PA14_67820 – Putative divergent polysaccharide deacetylas, Pseudomonas aeruginosa

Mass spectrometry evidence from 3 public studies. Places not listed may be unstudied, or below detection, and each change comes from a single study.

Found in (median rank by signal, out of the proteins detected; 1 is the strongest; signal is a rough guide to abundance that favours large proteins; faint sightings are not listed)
cultured cells | rank 2400 of 3600 (2 studies, 1800 to 3000)

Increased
nutrient-replete growth vs 48 h nitrogen starvation — Pseudomonas aeruginosa UCBPP-PA14 cells in MOPS minimal medium — 3.8× (n=4)
3 h vs 1 h of growth — Pseudomonas aeruginosa PA14 liquid cultures — 1.5× (n=4)
6 h vs 1 h of growth — Pseudomonas aeruginosa PA14 liquid cultures — 1.8× (n=4)